Methanococcus maripaludis MMP0623 (TIGR00266 family protein)

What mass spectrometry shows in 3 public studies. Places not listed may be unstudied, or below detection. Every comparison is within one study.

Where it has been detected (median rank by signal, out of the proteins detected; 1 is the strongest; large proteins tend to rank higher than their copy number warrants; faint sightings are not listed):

- cultured cells; #210 of 730 (3 studies, 190 to 270)
- cultured cells (Methanococcus maripaludis with Desulfovibrio vulgaris); #1200 of 3000 (1 study)

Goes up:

- HR2 coculture sample 300 vs ancestral coculture [syntrophic coculture of Methanococcus maripaludis and Desulfovibrio vulgaris]: 3.6× (n=5)
- HR2 coculture sample 1000 vs ancestral coculture [syntrophic coculture of Methanococcus maripaludis and Desulfovibrio vulgaris]: 5.5× (n=5)